Title: Drosophila melanogaster Carboxylic ester hydrolase (GH05741)

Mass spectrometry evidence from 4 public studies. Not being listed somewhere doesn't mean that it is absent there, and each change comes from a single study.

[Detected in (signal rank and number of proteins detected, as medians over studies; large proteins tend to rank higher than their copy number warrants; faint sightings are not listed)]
head  #2300 of 5100 (2 studies, 890 to 3800)
prepupa  #4600 of 6900 (1 study)

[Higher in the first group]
fat body of third instar Drosophila melanogaster larvae; POLγ exonuclease-deficient mtDNA mutator vs tamas wild-type control: 5.5x (n=4)
whole third instar Drosophila melanogaster larvae; POLγ exonuclease-deficient mtDNA mutator vs tamas wild-type control: 20x (n=4)
Drosophila melanogaster prepupae; Lsp2 knockdown vs control: 2.9x (n=6)

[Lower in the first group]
adult female Drosophila melanogaster at day 4; Lsp2 RNAi vs lacZ RNAi control: 4.2x (n=6)
whole third instar Drosophila melanogaster larvae; heterozygous atg2 mutation vs mtDNA mutator alone: 6.7x (n=4)
whole third instar Drosophila melanogaster larvae; heterozygous dilp1 mutation vs mtDNA mutator alone: 5.2x (n=4)